## Ssh3 (Protein phosphatase Slingshot homolog 3), Rattus norvegicus [Q5XIS1]

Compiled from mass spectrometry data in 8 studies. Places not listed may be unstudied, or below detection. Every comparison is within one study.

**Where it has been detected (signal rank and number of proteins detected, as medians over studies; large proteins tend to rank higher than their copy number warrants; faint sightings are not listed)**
INS-1 832/13 cells; no. 2200 of 3200 (1 study)
frontal cortex; no. 4000 of 6700 (1 study)
INS-1 cells; no. 3500 of 5000 (1 study)
INS-1E cells; no. 5000 of 10000 (1 study)
neurointermediate lobe of pituitary; no. 4500 of 7800 (1 study)
kidney; no. 4700 of 7600 (2 studies, 3900 to 5500)

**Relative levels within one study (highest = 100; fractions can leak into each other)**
fractions of INS-1E cells: cytoplasm 100, whole 43, membranes 5, nucleus 4

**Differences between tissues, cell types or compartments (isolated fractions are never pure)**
cytoplasm vs total lysate — Rattus norvegicus INS-1E cells — 1.8x higher (n=3)
membrane fraction vs total lysate — Rattus norvegicus INS-1E cells — 9.9x lower (n=3)
nucleus vs total lysate — Rattus norvegicus INS-1E cells — 10x lower (n=3)

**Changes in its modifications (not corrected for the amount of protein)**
S37 phosphorylation (Q5XIS1): myocardial hypertrophy and fibrosis model vs control — rat cardiac cells in an in vitro model of myocardial hypertrophy and fibrosis — 2x lower (n=3)